**BP0182 Iron-sulfur cluster carrier protein in Bordetella pertussis**

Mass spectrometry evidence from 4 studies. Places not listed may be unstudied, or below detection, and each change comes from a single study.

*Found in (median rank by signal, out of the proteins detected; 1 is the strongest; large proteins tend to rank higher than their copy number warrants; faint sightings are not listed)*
- cultured cells; no. 680 of 1500 (3 studies, 430 to 1000)

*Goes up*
- hfq deletion vs wild type, both in iron-replete medium, in Bordetella pertussis Tohama I cultured in Steiner-Scholte medium: 2× (n=4)
- iron-depleted vs iron-replete medium, wild type, in Bordetella pertussis Tohama I cultured in Steiner-Scholte medium: 1.8× (n=4)